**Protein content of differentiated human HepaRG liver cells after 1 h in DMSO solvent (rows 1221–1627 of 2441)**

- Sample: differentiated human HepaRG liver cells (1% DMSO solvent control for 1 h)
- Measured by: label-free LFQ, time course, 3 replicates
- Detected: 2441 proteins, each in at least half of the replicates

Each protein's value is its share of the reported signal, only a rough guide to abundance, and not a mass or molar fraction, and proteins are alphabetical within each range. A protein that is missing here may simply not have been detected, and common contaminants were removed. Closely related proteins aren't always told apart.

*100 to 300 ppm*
A1CF; ABCB1; ABCF1; ACAD9; ACSL3; AGL; AGMAT; AP2A1.
ARL1; ATAD1; ATAD3A; ATP6V1G1; BAG3; BUB3; BZW1; C3.
CDK5RAP3; CLTA; COX20; CPQ; CPSF6; CTPS1; CTSL; CUTA.
CYP2E1; DCTN2; DNAJA3; DNAJB11; ECHDC2; EDF1; EIF2S2; EIF3H.
EIF3M; ERLIN2; EWSR1; FAM98B; FARSB; FDFT1; GALNT2; GALT.
GFPT1; GMPPB; GNAS; GRSF1; GUK1; GYS1; H1-0; HDHD3.
HEBP1; HLA-C; HNRNPL; HSD17B8; HTRA1; IFI30; ITGA1; ITPA.
LAMTOR1; LARS1; LGALS1; LIN7C; LSM2; MESD; MICOS10; MRPS17.
MRPS35; MRPS6; MRPS7; MTX1; MTX2; MVP; MYH10; NDUFB7.
NSF; NSFL1C; NUDT21; NUDT9; OPA1; PAFAH1B1; PEF1; PGAM5.
PITPNB; PON3; PPCS; PREP; PRKAA1; PRKRA; PRODH; PROX1.
PRRC1; PRXL2A; PSMB8; RAB13; RBBP7; RETSAT; RHOG; S100A8.
SACM1L; SCFD1; SEL1L; SLC35A4; SNX2; SPTAN1; SPTBN1; SUPT16H.
TFRC; THEM6; TMEM126A; TMEM14C; TMEM97; TPMT; UBA5; UBE2K.
UGT2B7; UQCR10; USP5; VPS4B; XPO1; YARS1; ZMPSTE24; ZYX.

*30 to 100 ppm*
ABCC3; ABHD11; ACOT7; ACTR1B; AGPS; ALYREF; ANXA3; AP1B1; AP1S1; AP2S1; API5; APOO; APPL2.
ARFIP1; ARG1; ARHGEF7; ARL6IP1; ARPC5; ATL2; ATP13A1; ATP6V1H; BCS1L; BET1; BST2; CAPRIN1; CARS1.
CARS2; CASP1; CAVIN3; CCDC47; CD47; CD99; CDA; CDIPT; CDK5; CIAPIN1; CLPP; CLPX; CNN2.
CNP; COPS2; COPS3; COPS4; COPS5; COPS6; COQ5; COQ8A; CRIP2; CRYM; CSDE1; CSNK2A2; CSNK2B.
CUTC; CYFIP1/CYFIP2; CZIB; DDX5; DHODH; DHX15; DHX9; DIAPH1; DMGDH; DNAJB1; DNM2; DPM1; DPY30.
DTYMK; DYNC1LI1; EIF3G; EIF5B; EMC1; EMC7; EML2; EML4; ENOPH1; ENSA/ARPP19; ERO1A; ETF1; F11R.
FAF2; FAM114A1; FAM120A; FARSA; FBXO2; FERMT2; FLNA; FLOT1; FXR1/FXR2; GBP2; GFM1; GLDC; GLTP.
GLYCTK; GMFB; GMPR2; GPD2; GRB2; GSN; GSTT2B/GSTT2; H1-5; H4C1; HDDC3; HDHD2; HEBP2; HNRNPA0.
HNRNPA3; HNRNPAB; HNRNPH2; HNRNPR; HPRT1; HSD11B1; HSPA4L; HSPB8; HSPH1; HUWE1; IGF2R; IPO4; IPO5.
KPNA6; L3HYPDH; LAMTOR2; LPP; LRPAP1; LSM4; LSM6; LSM7; LUC7L2; MAGT1; MAN2B1; MAP2K2; MAVS.
MBNL1/MBNL2; MCTS1; MECR; MIA2; MOGS; MRPL15; MRPL21; MRPL23; MRPL3; MRPL39; MRPL4; MRPL44; MRPL45.
MRPL46; MRPL48; MRPL53; MRPS23; MRPS31; MRPS34; MRPS9; MSMO1; MTHFS; MTRES1; MVD; MVK; MYO1B.
NADK2; NAGK; NAXD; NCLN; NDUFA3; NDUFA7; NFS1; NHERF2; NMT1; NOL3; NOMO1; NSUN2; NT5C2.
NUBP2; NUCB2; NUCKS1; NUDT16; OGDHL; OTC; PAK2; PALLD; PARP1; PDHX; PDIA5; PDP1; PDPR.
PGM3; PIR; PKLR; PLCXD3; PLIN2; PLIN3; PLOD2; PLPBP; PMPCB; POLDIP2; PPM1A; PPP2R2A; PPP5C.
PPP6C; PPT1; PRKACA; PRPF19; PRPSAP2; PSAT1; PSMD8; PSME3; PTCD3; PTPA; PUF60; RAB18; RAB21.
RAD23A; RAP1A; RECQL; RFTN1; RHEB; RHOB; RHOT2; RMDN1; RMDN3; RPE; RPRD1B; RSU1; RTCA.
RTKN; RTN4IP1; S100A13; SCD; SCPEP1; SDHD; SEPTIN8; SF1; SF3A3; SHTN1; SKIC8; SKP1; SLC16A1.
SMIM20; SNRNP70; SNRPC; SNRPE; SNU13; SNX27; SNX6; SRP54; SRP68; SRP72; SRSF7; STK24; STT3B.
STUB1; SUGT1; SYNE1; TBCB; TBL2; TCAF1; TES; TIMM10; TIMM8B; TMEM33; TMX1; TOMM6; TPP2.
TRIM25; TSNAX; TSPO; TSTD1; TTLL12; TWF2; TXN2; U2AF1/U2AF1L4; U2AF2; UBA2; UBAP2L; UBE2M; UBLCP1.
UBQLN1; UCHL3; UFC1; UFL1; UMPS; UPP1; USP7; VAT1; VKORC1; VPS25; VPS26A; VPS4A; VTA1.
XPNPEP1.